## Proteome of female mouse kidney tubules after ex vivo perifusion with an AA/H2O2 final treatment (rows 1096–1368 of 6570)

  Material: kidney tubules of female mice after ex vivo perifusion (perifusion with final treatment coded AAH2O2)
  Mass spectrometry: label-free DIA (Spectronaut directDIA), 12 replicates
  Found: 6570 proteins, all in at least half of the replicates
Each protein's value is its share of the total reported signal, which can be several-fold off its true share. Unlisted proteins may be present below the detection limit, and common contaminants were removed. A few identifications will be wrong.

| Gene name | Name | Abundance (ppm) | Found in |
| --- | --- | --- | --- |
| Txnrd1 | Thioredoxin reductase 1, cytoplasmic | 110 | 12/12 |
| Snap23 | Synaptosomal-associated protein 23 | 110 | 12/12 |
| Erp29 | Endoplasmic reticulum resident protein 29 | 110 | 12/12 |
| Psmd7 | 26S proteasome non-ATPase regulatory subunit 7 | 110 | 12/12 |
| Aldh8a1 | 2-aminomuconic semialdehyde dehydrogenase | 110 | 12/12 |
| Mgst3 | Glutathione S-transferase 3, mitochondrial | 110 | 12/12 |
| Erh | Enhancer of rudimentary homolog | 110 | 12/12 |
| Rpl24 | Large ribosomal subunit protein eL24 | 110 | 12/12 |
| Phyh | Phytanoyl-CoA dioxygenase, peroxisomal | 110 | 12/12 |
| Mtnd5 | NADH-ubiquinone oxidoreductase chain 5 | 110 | 12/12 |
| Pa2g4 | Proliferation-associated protein 2G4 | 110 | 12/12 |
| Mcur1 | Mitochondrial calcium uniporter regulator 1 | 110 | 12/12 |
| Prom1 | Prominin-1 | 110 | 12/12 |
| Tmpo | Lamina-associated polypeptide 2, isoforms alpha/zeta | 110 | 12/12 |
| Hnrnpf | Heterogeneous nuclear ribonucleoprotein F | 110 | 12/12 |
| Srrt | Serrate RNA effector molecule homolog | 110 | 12/12 |
| Hebp1 | Heme-binding protein 1 | 110 | 12/12 |
| Sec61a1 | Protein transport protein Sec61 subunit alpha isoform 1 | 110 | 12/12 |
| Ddx3x | ATP-dependent RNA helicase DDX3X | 110 | 12/12 |
| Ndufa11 | NADH dehydrogenase [ubiquinone] 1 alpha subcomplex subunit 11 | 110 | 11/12 |
| Dio1 | Type I iodothyronine deiodinase | 110 | 11/12 |
| Ppp2r1a | Serine/threonine-protein phosphatase 2A 65 kDa regulatory subunit A alpha isoform | 110 | 12/12 |
| Rpl32 | Large ribosomal subunit protein eL32 | 110 | 12/12 |
| Sub1 | Activated RNA polymerase II transcriptional coactivator p15 | 110 | 12/12 |
| Stt3b | Dolichyl-diphosphooligosaccharide--protein glycosyltransferase subunit STT3B | 110 | 12/12 |
| Ak1 | Adenylate kinase isoenzyme 1 | 110 | 12/12 |
| Chp1 | Calcineurin B homologous protein 1 | 110 | 12/12 |
| Pcbd2 | Pterin-4-alpha-carbinolamine dehydratase 2 | 110 | 12/12 |
| Tpd52 | Tumor protein D52 | 110 | 12/12 |
| Tspo | Translocator protein | 110 | 10/12 |
| Kgd4 | Alpha-ketoglutarate dehydrogenase component 4 | 110 | 12/12 |
| Gna11 | Guanine nucleotide-binding protein subunit alpha-11 | 110 | 12/12 |
| Slc30a9 | Proton-coupled zinc antiporter SLC30A9, mitochondrial | 110 | 12/12 |
| Psmc6 | 26S proteasome regulatory subunit 10B | 110 | 12/12 |
| Tmem256 | Transmembrane protein 256 | 110 | 12/12 |
| Trmt11 | tRNA (guanine(10)-N(2))-methyltransferase TRMT11 | 110 | 11/12 |
| Dynll2 | Dynein light chain 2, cytoplasmic | 110 | 12/12 |
| Glb1 | Beta-galactosidase | 110 | 12/12 |
| Ube2n | Ubiquitin-conjugating enzyme E2 N | 110 | 12/12 |
| Cald1 | Caldesmon 1 | 100 | 12/12 |
| Stt3a | Dolichyl-diphosphooligosaccharide--protein glycosyltransferase subunit STT3A | 100 | 12/12 |
| Pcyt1a | Choline-phosphate cytidylyltransferase A | 100 | 12/12 |
| Lima1 | LIM domain and actin-binding protein 1 | 100 | 12/12 |
| Haao | 3-hydroxyanthranilate 3,4-dioxygenase | 100 | 12/12 |
| Psme1 | Proteasome activator complex subunit 1 | 100 | 12/12 |
| Emc1 | ER membrane protein complex subunit 1 | 100 | 12/12 |
| Lmo7 | LIM domain only 7 | 100 | 12/12 |
| Dnm2 | Dynamin-2 | 100 | 12/12 |
| Pnpt1 | Polyribonucleotide nucleotidyltransferase 1, mitochondrial | 100 | 12/12 |
| Nherf2 | Na(+)/H(+) exchange regulatory cofactor NHE-RF2 | 100 | 12/12 |
| Tha1 | L-threonine aldolase | 100 | 12/12 |
| Umod | Uromodulin | 100 | 12/12 |
| Gstp1 | Glutathione S-transferase P 1 | 100 | 12/12 |
| Pbld2 | Phenazine biosynthesis-like domain-containing protein 2 | 100 | 12/12 |
| Ddb1 | DNA damage-binding protein 1 | 100 | 12/12 |
| Glmp | Glycosylated lysosomal membrane protein | 100 | 12/12 |
| Ndufaf3 | NADH dehydrogenase [ubiquinone] 1 alpha subcomplex assembly factor 3 | 100 | 12/12 |
| Abcb7 | Iron-sulfur clusters transporter ABCB7, mitochondrial | 100 | 12/12 |
| Capn2 | Calpain-2 catalytic subunit | 100 | 12/12 |
| Pdk1 | [Pyruvate dehydrogenase (acetyl-transferring)] kinase isozyme 1, mitochondrial | 100 | 12/12 |
| Sf3b2 | Splicing factor 3B subunit 2 | 100 | 12/12 |
| Uroc1 | Urocanate hydratase | 100 | 12/12 |
| Lrba | Lipopolysaccharide-responsive and beige-like anchor protein | 100 | 12/12 |
| Ranbp1 | Ran-specific GTPase-activating protein | 100 | 11/12 |
| Tmx1 | Thioredoxin-related transmembrane protein 1 | 100 | 12/12 |
| Slc25a16 | Solute carrier family 25 member 16 | 100 | 12/12 |
| Ndufb7 | NADH dehydrogenase [ubiquinone] 1 beta subcomplex subunit 7 | 100 | 12/12 |
| Crip2 | Cysteine-rich protein 2 | 100 | 12/12 |
| Mrpl28 | Large ribosomal subunit protein bL28m | 100 | 12/12 |
| Matr3 | Matrin-3 | 100 | 12/12 |
| Rpl30 | Large ribosomal subunit protein eL30 | 100 | 12/12 |
| Arglu1 | Arginine and glutamate-rich protein 1 | 100 | 12/12 |
| Dctn1 | Dynactin subunit 1 | 100 | 12/12 |
| Slc22a12 | Solute carrier family 22 member 12 | 100 | 12/12 |
| Adam10 | Disintegrin and metalloproteinase domain-containing protein 10 | 100 | 12/12 |
| Prodh2 | Hydroxyproline dehydrogenase | 100 | 12/12 |
| Prxl2a | Peroxiredoxin-like 2A | 100 | 12/12 |
| Ptpn6 | Tyrosine-protein phosphatase non-receptor type 6 | 100 | 12/12 |
| Mtnd4 | NADH-ubiquinone oxidoreductase chain 4 | 100 | 12/12 |
| Snx2 | Sorting nexin-2 | 100 | 12/12 |
| Lgals1 | Galectin-1 | 100 | 11/12 |
| Cyp51a1 | Lanosterol 14-alpha demethylase | 100 | 12/12 |
| Psmc3 | 26S proteasome regulatory subunit 6A | 100 | 12/12 |
| Itga3 | Integrin alpha-3 | 100 | 12/12 |
| Chchd7 | Coiled-coil-helix-coiled-coil-helix domain-containing protein 7 | 99 | 12/12 |
| Gstt3 | Glutathione S-transferase theta-3 | 99 | 11/12 |
| Septin9 | Septin-9 | 99 | 12/12 |
| Twf1 | Twinfilin-1 | 99 | 12/12 |
| Sult1c2 | Sulfotransferase 1C2 | 99 | 12/12 |
| Sec31a | Protein transport protein Sec31A | 99 | 12/12 |
| Gcn1 | Stalled ribosome sensor GCN1 | 99 | 12/12 |
| Rdh13 | Retinol dehydrogenase 13 | 99 | 12/12 |
| Psma5 | Proteasome subunit alpha type-5 | 99 | 12/12 |
| Lin7a | Protein lin-7 homolog A | 99 | 12/12 |
| Npepps | Puromycin-sensitive aminopeptidase | 98 | 12/12 |
| Oxa1l | Mitochondrial inner membrane protein OXA1L | 98 | 12/12 |
| Arl8a | ADP-ribosylation factor-like protein 8A | 98 | 12/12 |
| Gnb1 | Guanine nucleotide-binding protein G(I)/G(S)/G(T) subunit beta-1 | 98 | 12/12 |
| Cd9 | CD9 antigen | 98 | 12/12 |
| Ahsa1 | Activator of 90 kDa heat shock protein ATPase homolog 1 | 98 | 12/12 |
| Podxl | Podocalyxin | 98 | 12/12 |
| Asah1 | Acid ceramidase | 98 | 12/12 |
| Pafah1b1 | Platelet-activating factor acetylhydrolase IB subunit beta | 98 | 12/12 |
| Armc1 | Armadillo repeat-containing protein 1 | 97 | 12/12 |
| Gas2 | Growth arrest-specific protein 2 | 97 | 12/12 |
| Tubb2a | Tubulin beta-2A chain | 97 | 12/12 |
| Hspa4 | Heat shock 70 kDa protein 4 | 97 | 12/12 |
| Adk | Adenosine kinase | 97 | 12/12 |
| Rars1 | Arginine--tRNA ligase, cytoplasmic | 97 | 12/12 |
| Nt5e | 5'-nucleotidase | 97 | 12/12 |
| Lsm8 | U6 snRNA-associated Sm-like protein LSm8 | 96 | 12/12 |
| Sfxn3 | Sideroflexin-3 | 96 | 11/12 |
| Rrbp1 | Ribosome-binding protein 1 | 96 | 12/12 |
| Rab11fip3 | Rab11 family-interacting protein 3 | 96 | 12/12 |
| Clic3 | Chloride intracellular channel protein 3 | 96 | 10/12 |
| Clpx | ATP-dependent clpX-like chaperone, mitochondrial | 95 | 12/12 |
| Cyp27a1 | Sterol 26-hydroxylase, mitochondrial | 95 | 12/12 |
| Crip1 | Cysteine-rich protein 1 | 95 | 12/12 |
| Synpo | Synaptopodin | 95 | 12/12 |
| Gcnt1 | Beta-1,3-galactosyl-O-glycosyl-glycoprotein beta-1,6-N-acetylglucosaminyltransferase | 95 | 12/12 |
| Ube2m | NEDD8-conjugating enzyme Ubc12 | 95 | 12/12 |
| Arhgef40 | Rho guanine nucleotide exchange factor 40 | 95 | 12/12 |
| Serhl | Serine hydrolase-like protein | 94 | 12/12 |
| Naga | Alpha-N-acetylgalactosaminidase | 94 | 12/12 |
| Ttn | Titin | 94 | 12/12 |
| Sepsecs | O-phosphoseryl-tRNA(Sec) selenium transferase | 94 | 12/12 |
| Ube2k | Ubiquitin-conjugating enzyme E2 K | 93 | 12/12 |
| Ddost | Dolichyl-diphosphooligosaccharide--protein glycosyltransferase 48 kDa subunit | 93 | 12/12 |
| Maob | Amine oxidase [flavin-containing] B | 93 | 12/12 |
| Anxa5 | Annexin A5 | 93 | 12/12 |
| Vps29 | Vacuolar protein sorting-associated protein 29 | 93 | 12/12 |
| Tdrkh | Tudor and KH domain-containing protein | 93 | 12/12 |
| Hsph1 | Heat shock protein 105 kDa | 93 | 12/12 |
| Endog | Endonuclease G, mitochondrial | 93 | 11/12 |
| Retn | Resistin | 93 | 11/12 |
| Tmem19 | Transmembrane protein 19 | 93 | 12/12 |
| Tmx2 | Thioredoxin-related transmembrane protein 2 | 93 | 12/12 |
| Actn1 | Alpha-actinin-1 | 93 | 12/12 |
| Tmem160 | Transmembrane protein 160 | 92 | 12/12 |
| Rbm14 | RNA-binding protein 14 | 92 | 12/12 |
| Fabp7 | Fatty acid-binding protein, brain | 92 | 12/12 |
| Mrpl18 | Large ribosomal subunit protein uL18m | 92 | 12/12 |
| Sumo3 | Small ubiquitin-related modifier 3 | 92 | 12/12 |
| Kyat3 | Kynurenine--oxoglutarate transaminase 3 | 92 | 12/12 |
| Usp5 | Ubiquitin carboxyl-terminal hydrolase 5 | 92 | 12/12 |
| Psmd14 | 26S proteasome non-ATPase regulatory subunit 14 | 92 | 12/12 |
| Ppa1 | Inorganic pyrophosphatase | 92 | 12/12 |
| Eif4a3 | Eukaryotic initiation factor 4A-III | 92 | 12/12 |
| Eprs1 | Bifunctional glutamate/proline--tRNA ligase | 92 | 12/12 |
| Csad | Cysteine sulfinic acid decarboxylase | 92 | 12/12 |
| Pmpca | Mitochondrial-processing peptidase subunit alpha | 92 | 12/12 |
| Egln1 | Egl nine homolog 1 | 91 | 12/12 |
| C3 | Complement C3 | 91 | 12/12 |
| Rars2 | Probable arginine--tRNA ligase, mitochondrial | 91 | 12/12 |
| Mrps28 | Small ribosomal subunit protein bS1m | 91 | 12/12 |
| Parva | Alpha-parvin | 91 | 12/12 |
| Fbl | rRNA 2'-O-methyltransferase fibrillarin | 91 | 12/12 |
| Nat8f1 | N-acetyltransferase 8F1 | 91 | 12/12 |
| Echdc1 | Ethylmalonyl-CoA decarboxylase | 91 | 12/12 |
| Sars1 | Serine--tRNA ligase, cytoplasmic | 91 | 12/12 |
| Fkbp8 | Peptidyl-prolyl cis-trans isomerase FKBP8 | 91 | 12/12 |
| Ces1f | Carboxylesterase 1F | 91 | 12/12 |
| Lpcat3 | Lysophospholipid acyltransferase 5 | 91 | 12/12 |
| Csrp2 | Cysteine and glycine-rich protein 2 | 91 | 12/12 |
| Cse1l | Exportin-2 | 91 | 12/12 |
| Acsm5 | Acyl-coenzyme A synthetase ACSM5, mitochondrial | 90 | 12/12 |
| Timm8a1 | Mitochondrial import inner membrane translocase subunit Tim8 A | 90 | 12/12 |
| Dbnl | Drebrin-like protein | 90 | 12/12 |
| Fbll1 | RNA 2'-O-methyltransferase FBLL1 | 90 | 11/12 |
| Coro1b | Coronin-1B | 90 | 12/12 |
| Dhx9 | ATP-dependent RNA helicase A | 90 | 12/12 |
| Cebpzos | Protein CEBPZOS | 90 | 11/12 |
| Retsat | All-trans-retinol 13,14-reductase | 90 | 12/12 |
| Cldn19 | Claudin-19 | 89 | 12/12 |
| Acss2 | Acetyl-coenzyme A synthetase, cytoplasmic | 89 | 12/12 |
| Spcs3 | Signal peptidase complex subunit 3 | 89 | 12/12 |
| Cpne3 | Copine-3 | 89 | 12/12 |
| Naca | Nascent polypeptide-associated complex subunit alpha, muscle-specific form | 89 | 12/12 |
| Cops3 | COP9 signalosome complex subunit 3 | 89 | 12/12 |
| Ephx1 | Epoxide hydrolase 1 | 89 | 12/12 |
| Ppp1r12c | Protein phosphatase 1 regulatory subunit 12C | 88 | 12/12 |
| Neu1 | Sialidase-1 | 88 | 12/12 |
| Snrpd3 | Small nuclear ribonucleoprotein Sm D3 | 88 | 11/12 |
| Mfsd4b5 | Major facilitator superfamily domain containing 4B5 | 88 | 12/12 |
| Plekha7 | Pleckstrin homology domain-containing family A member 7 | 88 | 12/12 |
| Pklr | Pyruvate kinase PKLR | 88 | 12/12 |
| Tsfm | Elongation factor Ts, mitochondrial | 88 | 12/12 |
| Nudc | Nuclear migration protein nudC | 88 | 12/12 |
| Pm20d1 | N-fatty-acyl-amino acid synthase/hydrolase PM20D1 | 88 | 12/12 |
| Ufm1 | Ubiquitin-fold modifier 1 | 88 | 11/12 |
| Pi4ka | Phosphatidylinositol 4-kinase alpha | 87 | 12/12 |
| Hsd17b12 | Very-long-chain 3-oxoacyl-CoA reductase | 87 | 12/12 |
| Npc2 | NPC intracellular cholesterol transporter 2 | 87 | 12/12 |
| Lipa | Lysosomal acid lipase/cholesteryl ester hydrolase | 87 | 12/12 |
| Aspdh | Aspartate dehydrogenase domain-containing protein | 87 | 12/12 |
| Abcb8 | Mitochondrial potassium channel ATP-binding subunit | 87 | 12/12 |
| Plekhd1 | Pleckstrin homology domain-containing family D member 1 | 87 | 12/12 |
| Zbtb8os | Protein archease | 87 | 12/12 |
| Uso1 | General vesicular transport factor p115 | 87 | 12/12 |
| Copz1 | Coatomer subunit zeta-1 | 87 | 12/12 |
| Upf1 | Regulator of nonsense transcripts 1 | 87 | 12/12 |
| Ddx5 | Probable ATP-dependent RNA helicase DDX5 | 87 | 12/12 |
| Psmc4 | 26S proteasome regulatory subunit 6B | 87 | 12/12 |
| Rpl5 | Large ribosomal subunit protein uL18 | 87 | 12/12 |
| Hprt1 | Hypoxanthine-guanine phosphoribosyltransferase | 87 | 12/12 |
| Arcn1 | Coatomer subunit delta | 86 | 12/12 |
| Srp54 | Signal recognition particle subunit SRP54 | 86 | 12/12 |
| Ppp6c | Serine/threonine-protein phosphatase 6 catalytic subunit | 86 | 12/12 |
| Pfkm | ATP-dependent 6-phosphofructokinase, muscle type | 86 | 12/12 |
| Copg1 | Coatomer subunit gamma-1 | 86 | 12/12 |
| Scpep1 | Retinoid-inducible serine carboxypeptidase | 86 | 12/12 |
| Chmp1a | Charged multivesicular body protein 1a | 86 | 12/12 |
| Snx5 | Sorting nexin-5 | 86 | 12/12 |
| Rufy1 | RUN and FYVE domain-containing protein 1 | 86 | 12/12 |
| Rcc1 | Regulator of chromosome condensation | 86 | 12/12 |
| Hspa12a | Heat shock 70 kDa protein 12A | 86 | 12/12 |
| Mrps26 | Small ribosomal subunit protein mS26 | 86 | 12/12 |
| Tars2 | Threonine--tRNA ligase, mitochondrial | 85 | 12/12 |
| Vapa | Vesicle-associated membrane protein-associated protein A | 85 | 12/12 |
| Fubp1 | Far upstream element-binding protein 1 | 85 | 12/12 |
| Qars1 | Glutamine--tRNA ligase | 85 | 12/12 |
| Sdhaf4 | Succinate dehydrogenase assembly factor 4, mitochondrial | 85 | 12/12 |
| Gnas | Guanine nucleotide-binding protein G(s) subunit alpha isoforms XLas | 85 | 12/12 |
| Tpm2 | Tropomyosin beta chain | 85 | 12/12 |
| Atp6v0d2 | V-type proton ATPase subunit d 2 | 85 | 12/12 |
| RTRAF | RNA transcription, translation and transport factor protein | 85 | 12/12 |
| Ptges3 | Prostaglandin E synthase 3 | 85 | 12/12 |
| Mbnl2 | Muscleblind-like protein 2 | 85 | 12/12 |
| Acox2 | Peroxisomal acyl-coenzyme A oxidase 2 | 84 | 12/12 |
| Rbbp9 | Serine hydrolase RBBP9 | 84 | 12/12 |
| Fabp4 | Fatty acid-binding protein, adipocyte | 84 | 12/12 |
| Pfkp | ATP-dependent 6-phosphofructokinase, platelet type | 84 | 12/12 |
| Acot8 | Acyl-coenzyme A thioesterase 8 | 84 | 12/12 |
| Hacd3 | Very-long-chain (3R)-3-hydroxyacyl-CoA dehydratase 3 | 84 | 12/12 |
| Cenpv | Centromere protein V | 84 | 12/12 |
| Sfxn5 | Sideroflexin-5 | 84 | 12/12 |
| Itga1 | Integrin alpha-1 | 84 | 12/12 |
| Hars1 | Histidine--tRNA ligase, cytoplasmic | 83 | 12/12 |
| Tra2b | Transformer-2 protein homolog beta | 83 | 12/12 |
| Yes1 | Tyrosine-protein kinase Yes | 83 | 12/12 |
| Pitpnb | Phosphatidylinositol transfer protein beta isoform | 83 | 12/12 |
| Ndufb1 | NADH dehydrogenase [ubiquinone] 1 beta subcomplex subunit 1 | 83 | 12/12 |
| Kif5b | Kinesin-1 heavy chain | 83 | 12/12 |
| Rab24 | Ras-related protein Rab-24 | 83 | 12/12 |
| Pam16 | Mitochondrial import inner membrane translocase subunit TIM16 | 83 | 12/12 |
| Supt4h1a/Supt4h1b | Transcription elongation factor SPT4-A | 83 | 12/12 |
| Eif3l | Eukaryotic translation initiation factor 3 subunit L | 83 | 12/12 |
| Them4 | Acyl-coenzyme A thioesterase THEM4 | 82 | 12/12 |
| Rock1 | Rho-associated protein kinase 1 | 82 | 12/12 |
| Mrps31 | Small ribosomal subunit protein mS31 | 82 | 12/12 |
| Irgm1 | Immunity-related GTPase family M protein 1 | 82 | 12/12 |
| Mrpl47 | Large ribosomal subunit protein uL29m | 81 | 12/12 |
| Sh3bgrl3 | SH3 domain-binding glutamic acid-rich-like protein 3 | 81 | 12/12 |
| Mrpl45 | Large ribosomal subunit protein mL45 | 81 | 12/12 |
| Btf3 | Transcription factor BTF3 | 81 | 12/12 |
| Ap2s1 | AP-2 complex subunit sigma | 81 | 11/12 |
| Snx3 | Sorting nexin-3 | 80 | 12/12 |
| S100a13 | Protein S100-A13 | 80 | 12/12 |
| Pfkl | ATP-dependent 6-phosphofructokinase, liver type | 80 | 12/12 |
| Map2k2 | Dual specificity mitogen-activated protein kinase kinase 2 | 80 | 12/12 |
| H6pd | GDH/6PGL endoplasmic bifunctional protein | 80 | 12/12 |
| Dnajc3 | DnaJ homolog subfamily C member 3 | 80 | 12/12 |
| Edf1 | Endothelial differentiation-related factor 1 | 80 | 12/12 |
| Zyx | Zyxin | 80 | 12/12 |
| Coa7 | Cytochrome c oxidase assembly factor 7 | 80 | 12/12 |
| Ppm1h | Protein phosphatase 1H | 80 | 12/12 |
| Dhodh | Dihydroorotate dehydrogenase (quinone), mitochondrial | 80 | 12/12 |
| Hdhd5 | Haloacid dehalogenase-like hydrolase domain-containing 5 | 80 | 12/12 |
| Cd63 | CD63 antigen | 80 | 12/12 |
| Mrpl3 | Large ribosomal subunit protein uL3m | 80 | 12/12 |
| Pals2 | Protein PALS2 | 80 | 12/12 |
| Tmed9 | Transmembrane emp24 domain-containing protein 9 | 80 | 12/12 |
| Ssr1 | Translocon-associated protein subunit alpha | 80 | 12/12 |